# SPACA4, Sperm acrosome associated 4 in Sus scrofa

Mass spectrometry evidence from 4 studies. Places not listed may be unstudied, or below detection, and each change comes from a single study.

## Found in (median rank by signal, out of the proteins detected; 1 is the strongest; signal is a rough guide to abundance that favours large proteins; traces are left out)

  sperm — rank 51 of 1700 (1 study)
  sperm — rank 100 of 1500 (2 studies, 32 to 170)

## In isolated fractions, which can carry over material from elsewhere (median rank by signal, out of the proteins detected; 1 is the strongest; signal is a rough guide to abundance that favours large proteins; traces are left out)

  seminal plasma, extracellular vesicles — rank 300 of 1700 (1 study)